**Proteins of isolated brain microvessels from APOE3 knock-in mice [1-227 of 4540]**

Microvessels were isolated from the brains of young adult mice whose mouse Apoe gene had been replaced by the human APOE3 allele. APOE3 is the common, neutral form of apolipoprotein E and serves as the reference for the APOE4 allele, the main genetic risk factor for Alzheimer's disease. Brain microvessel preparations contain endothelial cells forming the blood-brain barrier, together with pericytes, smooth muscle cells, basement membrane and attached astrocyte endfeet.

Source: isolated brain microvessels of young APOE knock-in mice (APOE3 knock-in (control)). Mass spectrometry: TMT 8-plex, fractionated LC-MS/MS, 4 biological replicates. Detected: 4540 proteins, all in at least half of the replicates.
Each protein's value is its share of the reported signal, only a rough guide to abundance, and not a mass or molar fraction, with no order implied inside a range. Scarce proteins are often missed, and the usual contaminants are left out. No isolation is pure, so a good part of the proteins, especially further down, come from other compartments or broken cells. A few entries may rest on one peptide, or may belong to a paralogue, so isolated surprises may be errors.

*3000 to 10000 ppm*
- Abcb1a (ATP-dependent translocase ABCB1) [P21447]	known location: cell membrane and apical cell membrane
- Actb (Actin, cytoplasmic 1) [P60710]	known location: cytoplasm and cytoskeleton
- Ahnak (AHNAK nucleoprotein (desmoyokin)) [E9Q616]
- Atp1a2 (Sodium/potassium-transporting ATPase subunit alpha-2) [Q6PIE5]	known location: membrane and cell membrane
- Dync1h1 (Cytoplasmic dynein 1 heavy chain 1) [Q9JHU4]	known location: cytoplasm and cytoskeleton
- H1-2 (Histone H1.2) [P15864]	known location: nucleus and chromosome
- H1-4 (Histone H1.4) [P43274]	known location: nucleus and chromosome
- H2bc7 (Histone H2B type 1-F/J/L) [P10853]	known location: nucleus and chromosome
- H3-5 (Histone H3.3C) [P02301]	known location: nucleus and chromosome
- Myh11 (Myosin-11) [E9QPE7]
- Myh9 (Myosin-9) [Q8VDD5]	known location: cytoplasm and cytoskeleton
- Plec (Plectin) [Q9QXS1]	known location: cytoplasm and cytoskeleton
- Sptan1 (Spectrin alpha chain, non-erythrocytic 1) [P16546]	known location: cytoplasm and cytoskeleton
- Sptbn1 (Spectrin beta chain, non-erythrocytic 1) [Q62261]	known location: cytoplasm and cytoskeleton
- Tln1 (Talin-1) [P26039]	known location: cell projection and ruffle membrane
- Tpm1 (Tropomyosin alpha-1 chain) [F8WID5]
- Vcl (Vinculin) [Q64727]	known location: cell membrane and cell junction
- Vim (Vimentin) [P20152]	known location: cytoplasm and cytoskeleton

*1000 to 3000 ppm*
- Abcc4 (ATP-binding cassette, sub-family C (CFTR/MRP), member 4) [E9Q467]
- Aco2 (Aconitate hydratase, mitochondrial) [Q99KI0]	known location: mitochondrion
- Actn1 (Alpha actinin 1a) [A1BN54]
- Actn4 (Alpha-actinin-4) [A0A1L1SV25]
- Agrn (Agrin) [M0QWP1]
- Akap12 (A-kinase anchor protein 12) [Q9WTQ5]	known location: cytoplasm and cytoskeleton
- Anpep (Aminopeptidase N) [P97449]	known location: cell membrane
- Anxa2 (Annexin A2) [P07356]	known location: secreted and extracellular space
- Anxa3 (Annexin A3) [O35639]
- Anxa5 (Annexin A5) [P48036]
- Anxa6 (Annexin A6) [P14824]	known location: cytoplasm and melanosome
- Aqp4 (Aquaporin-4) [P55088]	known location: cell membrane and basolateral cell membrane
- Atp1a1 (Sodium/potassium-transporting ATPase subunit alpha-1) [Q8VDN2]	known location: cell membrane and basolateral cell membrane
- Atp2a2 (Sarcoplasmic/endoplasmic reticulum calcium ATPase 2) [O55143]	known location: endoplasmic reticulum and sarcoplasmic reticulum membrane
- Atp5f1a (ATP synthase F(1) complex subunit alpha, mitochondrial) [Q03265]	known location: mitochondrion and cell membrane
- Atp5f1b (ATP synthase F(1) complex catalytic subunit beta, mitochondrial) [P56480]	known location: mitochondrion
- B2m (Beta-2-microglobulin) [P01887]	known location: secreted
- Bcam (Basal cell adhesion molecule) [Q9R069]	known location: cell membrane
- Bcap31 (B-cell receptor-associated protein 31) [Q61335]	known location: endoplasmic reticulum
- Bsg (Basigin) [P18572]	known location: cell membrane and photoreceptor inner segment
- Cald1 (Caldesmon 1) [E9QA15]
- Canx (Calnexin) [P35564]	known location: endoplasmic reticulum and mitochondrion
- Cav1 (Caveolin-1) [P49817]	known location: Golgi and cell membrane
- Cavin1 (Caveolae-associated protein 1) [O54724]	known location: membrane and caveola
- Ccdc141 (Coiled-coil domain-containing protein 141) [E9Q8Q6]	known location: cytoplasm and cytoskeleton
- Cgnl1 (Cingulin-like protein 1) [Q6AW69]	known location: cell junction and tight junction
- Clip1 (CAP-Gly domain-containing linker protein 1) [D3Z2Z1]
- Cltc (Clathrin heavy chain 1) [Q68FD5]	known location: cytoplasmic vesicle membrane and membrane
- Col12a1 (Collagen alpha-1(XII) chain) [Q60847]	known location: secreted and extracellular space
- Col6a3 (Collagen, type VI, alpha 3) [E9PWQ3]
- Cs (Citrate synthase, mitochondrial) [Q9CZU6]	known location: mitochondrion
- Ctnna1 (Catenin alpha-1) [P26231]	known location: cytoplasm and cytoskeleton
- Dctn1 (Dynactin subunit 1) [O08788]	known location: cytoplasm and cytoskeleton
- Dpysl2 (Dihydropyrimidinase-related protein 2) [O08553]	known location: cytoplasm and cytosol
- Eea1 (Early endosome antigen 1) [Q8BL66]	known location: cytoplasm and early endosome membrane
- Eef1a1 (Elongation factor 1-alpha 1) [P10126]	known location: cytoplasm and nucleus
- Enpep (Glutamyl aminopeptidase) [P16406]	known location: cell membrane
- Epb41l2 (Band 4.1-like protein 2) [O70318]	known location: cytoplasm and cytoskeleton
- Ephx1 (Epoxide hydrolase 1) [Q9D379]	known location: microsome membrane and endoplasmic reticulum
- Esyt1 (Extended synaptotagmin-1) [Q3U7R1]	known location: endoplasmic reticulum and cell membrane
- Flna (Filamin-A) [Q8BTM8]	known location: cytoplasm and cell cortex
- Flnb (Filamin-B) [Q80X90]	known location: cytoplasm and cell cortex
- Glud1 (Glutamate dehydrogenase 1, mitochondrial) [P26443]	known location: mitochondrion and endoplasmic reticulum
- Got2 (Aspartate aminotransferase, mitochondrial) [P05202]	known location: mitochondrion and cell membrane
- Gpd2 (Glycerol-3-phosphate dehydrogenase, mitochondrial) [Q64521]	known location: mitochondrion
- H1-0 (Histone H1.0) [P10922]	known location: nucleus and chromosome
- H1-5 (Histone H1.5) [P43276]	known location: nucleus and chromosome
- H2ax (Histone H2AX) [P27661]	known location: nucleus and chromosome
- H4c1 (Histone H4) [P62806]	known location: nucleus and chromosome
- Hadhb (Trifunctional enzyme subunit beta, mitochondrial) [Q99JY0]	known location: mitochondrion and endoplasmic reticulum
- Hba-a1 (Alpha globin 1) [Q91VB8]
- Hbb-bs (Beta-globin) [A8DUK4]
- Hist2h2aa1 (Histone H2A type 2-A) [Q6GSS7]	known location: nucleus and chromosome
- Hk1 (Hexokinase-1) [P17710]	known location: mitochondrion and cytoplasm
- Hmcn1 (Hemicentin-1) [D3YXG0]	known location: secreted and extracellular space
- Hnrnpa2b1 (Heterogeneous nuclear ribonucleoproteins A2/B1) [O88569]	known location: nucleus and nucleoplasm
- Hnrnpk (Heterogeneous nuclear ribonucleoprotein K) [B2M1R6]
- Hnrnpm (Heterogeneous nuclear ribonucleoprotein M) [Q9D0E1]	known location: nucleus
- Hnrnpu (Heterogeneous nuclear ribonucleoprotein U) [Q8VEK3]	known location: nucleus and chromosome
- Hsp90ab1 (Heat shock protein HSP 90-beta) [P11499]	known location: cytoplasm and melanosome
- Hsp90b1 (Endoplasmin) [P08113]	known location: endoplasmic reticulum and sarcoplasmic reticulum lumen
- Hspa5 (Endoplasmic reticulum chaperone BiP) [P20029]	known location: endoplasmic reticulum and melanosome
- Hspa8 (Heat shock cognate 71 kDa protein) [P63017]	known location: cytoplasm and melanosome
- Hspa9 (Stress-70 protein, mitochondrial) [P38647]	known location: mitochondrion and nucleus
- Hspd1 (60 kDa heat shock protein, mitochondrial) [P63038]	known location: mitochondrion
- Hspg2 (Basement membrane-specific heparan sulfate proteoglycan core protein) [B1B0C7]
- Iqgap1 (Ras GTPase-activating-like protein IQGAP1) [Q9JKF1]	known location: cell membrane and nucleus
- Itga1 (Integrin alpha-1) [Q3V3R4]	known location: membrane
- Itga6 (Integrin alpha-6) [Q61739]	known location: cell membrane
- Itgb1 (Integrin beta-1) [P09055]	known location: cell membrane and cell projection
- Itpr3 (Inositol 1,4,5-trisphosphate-gated calcium channel ITPR3) [P70227]	known location: endoplasmic reticulum and cytoplasmic vesicle
- Ktn1 (Kinectin) [A0A087WQQ5]
- Lama1 (Laminin subunit alpha-1) [P19137]	known location: secreted and extracellular space
- Lama2 (Laminin subunit alpha-2) [Q60675]	known location: secreted and extracellular space
- Lamb1 (Laminin subunit beta-1) [E9QN70]
- Lamb2 (Laminin subunit beta-2) [Q61292]	known location: secreted and extracellular space
- Lamc1 (Laminin subunit gamma-1) [F8VQJ3]
- Lmna (Prelamin-A/C) [P48678]	known location: nucleus and nucleoplasm
- Lmnb1 (Lamin-B1) [P14733]	known location: nucleus
- Macf1 (Microtubule-actin cross-linking factor 1) [E9QA63]
- Maoa (Amine oxidase [flavin-containing] A) [Q64133]	known location: mitochondrion
- Mdh2 (Malate dehydrogenase, mitochondrial) [P08249]	known location: mitochondrion
- Msn (Moesin) [P26041]	known location: cell membrane and cytoplasm
- Myh10 (Myosin-10) [Q61879]	known location: cell projection and lamellipodium
- Myl9 (Myosin regulatory light polypeptide 9) [Q9CQ19]	known location: cytoplasm and cytoskeleton
- Myo6 (Unconventional myosin-VI) [E9Q175]
- Myof (Myoferlin) [Q69ZN7]	known location: cell membrane and nucleus
- Ncl (Nucleolin) [P09405]	known location: nucleus and nucleolus
- Nes (Nestin) [Q6P5H2]
- Numa1 (Nuclear mitotic apparatus protein 1) [E9Q7G0]	known location: nucleus and nucleoplasm
- P4hb (Protein disulfide-isomerase) [P09103]	known location: endoplasmic reticulum and melanosome
- Pdcd6ip (Programmed cell death 6-interacting protein) [Q9WU78]	known location: cytoplasm and cytosol
- Pdia3 (Protein disulfide-isomerase A3) [P27773]	known location: endoplasmic reticulum and melanosome
- Pdia4 (Protein disulfide-isomerase A4) [P08003]	known location: endoplasmic reticulum and melanosome
- Ppib (Peptidyl-prolyl cis-trans isomerase B) [P24369]	known location: endoplasmic reticulum and melanosome
- Rab1b (Ras-related protein Rab-1B) [Q9D1G1]	known location: cytoplasm and membrane
- Rbmxl1 (RNA binding motif protein, X-linked-like-1) [Q91VM5]	known location: nucleus
- Rdx (Radixin) [P26043]	known location: cell membrane and cytoplasm
- Rps27a (Ubiquitin-ribosomal protein eS31 fusion protein) [P62983]	known location: cytoplasm and nucleus
- Rrbp1 (Ribosome-binding protein 1) [Q99PL5]	known location: endoplasmic reticulum
- Septin7 (Septin-7) [O55131]	known location: cytoplasm and chromosome
- Sfpq (Splicing factor, proline- and glutamine-rich) [Q8VIJ6]	known location: nucleus and cytoplasm
- Slc12a2 (Solute carrier family 12 member 2) [P55012]	known location: basolateral cell membrane
- Slc1a2 (Amino acid transporter) [A2APL5]
- Smc1a (Structural maintenance of chromosomes protein 1A) [Q9CU62]	known location: nucleus and chromosome
- Smc3 (Structural maintenance of chromosomes protein 3) [Q9CW03]	known location: nucleus and chromosome
- Spta1 (Spectrin alpha chain, erythrocytic 1) [P08032]	known location: cytoplasm and cytoskeleton
- Sptb (Spectrin beta chain) [Q3UGX2]
- Syne1 (Nesprin-1) [A0A1L1STC6]
- Syne2 (Nesprin-2) [Q6ZWQ0]	known location: nucleus and sarcoplasmic reticulum membrane
- Tfrc (Transferrin receptor protein 1) [Q62351]	known location: cell membrane and melanosome
- Tjp1 (Tight junction protein 1) [P39447]	known location: cell membrane and cell junction
- Tjp2 (Tight junction protein 2) [Q9Z0U1]	known location: cell junction and adherens junction
- Tln2 (Talin-2) [E9PUM4]
- Tns1 (Tensin 1) [A0A087WQS0]
- Top1 (DNA topoisomerase 1) [Q04750]	known location: nucleus and nucleolus
- Top2b (DNA topoisomerase 2-beta) [Q64511]	known location: nucleus and nucleolus
- Tpm2 (Tropomyosin beta chain) [P58774]	known location: cytoplasm and cytoskeleton
- Tpr (Nucleoprotein TPR) [F6ZDS4]	known location: nucleus and nuclear pore complex
- Tuba1a (Tubulin alpha-1A chain) [P68369]	known location: cytoplasm and cytoskeleton
- Tubb4b (Tubulin beta-4B chain) [P68372]	known location: cytoplasm and cytoskeleton
- Uaca (Uveal autoantigen with coiled-coil domains and ankyrin repeats) [Q8CGB3]	known location: nucleus and cytoplasm
- Uba1 (Ubiquitin-like modifier-activating enzyme 1) [Q02053]	known location: cytoplasm and mitochondrion
- Utrn (Utrophin) [E9Q6R7]
- Ywhae (14-3-3 protein epsilon) [P62259]	known location: nucleus and cytoplasm

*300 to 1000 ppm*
- Acat1 (Acetyl-CoA acetyltransferase, mitochondrial) [Q8QZT1]	known location: mitochondrion
- Ace2 (Angiotensin-converting enzyme 2) [Q8R0I0]	known location: secreted and cell membrane
- Afdn (Afadin) [E9Q9C3]
- Aldh2 (Aldehyde dehydrogenase, mitochondrial) [P47738]	known location: mitochondrion
- Ank1 (Ankyrin-1) [Q02357]	known location: cytoplasm and cytoskeleton
- Anxa7 (Annexin A7) [Q07076]
- Ap2a1 (AP-2 complex subunit alpha-1) [P17426]	known location: cell membrane and membrane
- Atp2b1 (Plasma membrane calcium-transporting ATPase 1) [G5E829]	known location: cell membrane and basolateral cell membrane
- Calm2 (Calmodulin-2) [P0DP27]	known location: cytoplasm and cytoskeleton
- Cct5 (T-complex protein 1 subunit epsilon) [P80316]	known location: cytoplasm and cytoskeleton
- Cct8 (T-complex protein 1 subunit theta) [P42932]	known location: cytoplasm and cytoskeleton
- Cfl1 (Cofilin-1) [P18760]	known location: nucleus and cytoplasm
- Chd4 (Chromodomain-helicase-DNA-binding protein 4) [Q6PDQ2]	known location: nucleus and cytoplasm
- Cp (Ceruloplasmin) [Q61147]	known location: secreted
- Cyb5r3 (NADH-cytochrome b5 reductase 3) [Q9DCN2]	known location: endoplasmic reticulum and mitochondrion
- Daam1 (Disheveled-associated activator of morphogenesis 1) [Q8BPM0]	known location: cytoplasm and cytoskeleton
- Dag1 (Dystroglycan 1) [Q62165]	known location: secreted and extracellular space
- Des (Desmin) [P31001]	known location: cytoplasm and myofibril
- Dnm2 (Dynamin-2) [Q3TCR7]
- Dock6 (Dedicator of cytokinesis protein 6) [E9QPN7]
- Dock9 (Dedicator of cytokinesis protein 9) [A0A1D5RMM1]
- Echs1 (Enoyl-CoA hydratase, mitochondrial) [Q8BH95]	known location: mitochondrion
- Eno1 (Alpha-enolase) [P17182]	known location: cytoplasm and cell membrane
- Epb41 (Protein 4.1) [P48193]	known location: nucleus and cytoplasm
- Fh (Fumarate hydratase, mitochondrial) [P97807]	known location: mitochondrion and cytoplasm
- Flt1 (Vascular endothelial growth factor receptor 1) [P35969]	known location: cell membrane and endosome
- Gapdh (Glyceraldehyde-3-phosphate dehydrogenase) [P16858]	known location: cytoplasm and cytosol
- Gm20425 (Uncharacterized protein) [E9Q035]
- Gpi (Glucose-6-phosphate isomerase) [P06745]	known location: cytoplasm and secreted
- Gvin1 (Interferon-induced very large GTPase 1) [Q80SU7]	known location: cytoplasm and cytosol
- Hdlbp (Vigilin) [Q8VDJ3]	known location: cytoplasm and nucleus
- Hip1 (Huntingtin-interacting protein 1) [Q8VD75]	known location: cytoplasm and nucleus
- Hmgn2 (Non-histone chromosomal protein HMG-17) [P09602]	known location: nucleus and cytoplasm
- Hnrnpc (Heterogeneous nuclear ribonucleoproteins C1/C2) [Q9Z204]	known location: nucleus
- Hnrnpul2 (Heterogeneous nuclear ribonucleoprotein U-like protein 2) [Q00PI9]	known location: nucleus
- Hp1bp3 (Heterochromatin protein 1-binding protein 3) [Q3TEA8]	known location: nucleus and chromosome
- Immt (MICOS complex subunit Mic60) [Q8CAQ8]	known location: mitochondrion
- Itpr1 (Inositol 1,4,5-trisphosphate-gated calcium channel ITPR1) [P11881]	known location: endoplasmic reticulum and cytoplasmic vesicle
- Ldha (L-lactate dehydrogenase A chain) [P06151]	known location: cytoplasm
- Lonp1 (Lon protease homolog, mitochondrial) [Q8CGK3]	known location: mitochondrion
- Lrp1 (Prolow-density lipoprotein receptor-related protein 1) [Q91ZX7]	known location: cell membrane and membrane
- Lrpprc (Leucine-rich PPR motif-containing protein, mitochondrial) [Q6PB66]	known location: mitochondrion and nucleus
- Macroh2a1 (Core histone macro-H2A.1) [Q9QZQ8]	known location: nucleus and chromosome
- Map1b (Microtubule-associated protein 1B) [P14873]	known location: cytoplasm and cytoskeleton
- Map4 (Microtubule-associated protein 4) [P27546]	known location: cytoplasm and cytoskeleton
- Mia3 (Transport and Golgi organization protein 1 homolog) [Q8BI84]	known location: endoplasmic reticulum
- Myo18a (Unconventional myosin-XVIIIa) [Q9JMH9]	known location: Golgi and cytoplasm
- Myo1b (Unconventional myosin-Ib) [P46735]
- Ndufs1 (NADH-ubiquinone oxidoreductase 75 kDa subunit, mitochondrial) [Q91VD9]	known location: mitochondrion
- Nid1 (Nidogen-1) [P10493]	known location: secreted and extracellular space
- Nnt (NAD(P) transhydrogenase, mitochondrial) [Q61941]	known location: mitochondrion
- Nolc1 (Nucleolar and coiled-body phosphoprotein 1) [E9Q5C9]	known location: nucleus and nucleolus
- Ogdh (2-oxoglutarate dehydrogenase complex component E1) [Q60597]	known location: mitochondrion and nucleus
- Pakap (Paralemmin A kinase anchor protein) [F7AA26]
- Pc (Pyruvate carboxylase, mitochondrial) [Q05920]	known location: mitochondrion
- Pds5b (Sister chromatid cohesion protein PDS5 homolog B) [Q4VA53]	known location: nucleus
- Pkm (Pyruvate kinase PKM) [P52480]	known location: cytoplasm and nucleus
- Prpf8 (Pre-mRNA-processing-splicing factor 8) [Q99PV0]	known location: nucleus
- Rpl13 (Large ribosomal subunit protein eL13) [P47963]	known location: cytoplasm
- Rpl3 (Large ribosomal subunit protein uL3) [P27659]	known location: nucleus and nucleolus
- Rpn1 (Dolichyl-diphosphooligosaccharide--protein glycosyltransferase subunit 1) [Q91YQ5]	known location: endoplasmic reticulum
- Rps3a (Small ribosomal subunit protein eS1) [P97351]	known location: cytoplasm and nucleus
- Rps4x (Small ribosomal subunit protein eS4) [P62702]	known location: cytoplasm and nucleus
- Septin11 (Septin-11) [Q8C1B7]	known location: cytoplasm and cytoskeleton
- Slc12a4 (Solute carrier family 12 member 4) [Q9JIS8]	known location: cell membrane
- Slc25a3 (Solute carrier family 25 member 3) [Q8VEM8]	known location: mitochondrion
- Slc25a4 (ADP/ATP translocase 1) [P48962]	known location: mitochondrion and membrane
- Slc2a1 (Solute carrier family 2, facilitated glucose transporter member 1) [P17809]	known location: cell membrane and photoreceptor inner segment
- Slc3a2 (Amino acid transporter heavy chain SLC3A2) [P10852]	known location: apical cell membrane and cell membrane
- Snrnp200 (U5 small nuclear ribonucleoprotein 200 kDa helicase) [Q6P4T2]	known location: nucleus
- Sorbs2 (Sorbin and SH3 domain-containing protein 2) [Q3UTJ2]	known location: cytoplasm and perinuclear region
- Spag9 (C-Jun-amino-terminal kinase-interacting protein 4) [Q58A65]	known location: cytoplasm and perinuclear region
- Stip1 (Stress-induced-phosphoprotein 1) [Q60864]	known location: cytoplasm and nucleus
- Synm (Synemin) [Q70IV5]	known location: cytoplasm and cytoskeleton
- Tcof1 (Treacle protein) [O08784]	known location: nucleus and nucleolus
- Thrap3 (Thyroid hormone receptor-associated protein 3) [Q569Z6]	known location: nucleus and nucleoplasm
- Tmod3 (Tropomodulin-3) [Q9JHJ0]	known location: cytoplasm and cytoskeleton
- Tmpo (Lamina-associated polypeptide 2, isoforms alpha/zeta) [Q61033]	known location: nucleus and chromosome
- Tpm3 (Tropomyosin alpha-3 chain) [P21107]	known location: cytoplasm and cytoskeleton
- Ubtf (Nucleolar transcription factor 1) [P25976]	known location: nucleus and nucleolus
- Uqcrb (Cytochrome b-c1 complex subunit 7) [Q9CQB4]
- Vat1 (Synaptic vesicle membrane protein VAT-1 homolog) [Q62465]	known location: cytoplasm and mitochondrion
- Vcp (Transitional endoplasmic reticulum ATPase) [Q01853]	known location: cytoplasm and cytosol
- Wdr1 (WD repeat-containing protein 1) [O88342]	known location: cytoplasm and cytoskeleton

Contractile and cytoskeletal proteins rank high, including smooth muscle myosin Myh11, caldesmon and tropomyosin, which reflect arteriolar smooth muscle. Alongside them are the barrier efflux transporter Abcb1a (P-glycoprotein), the tight junction protein Tjp1, the astrocytic Na/K-ATPase subunit Atp1a2, and basement membrane laminins and collagens. Alpha and beta globins show that the vessels retained some blood.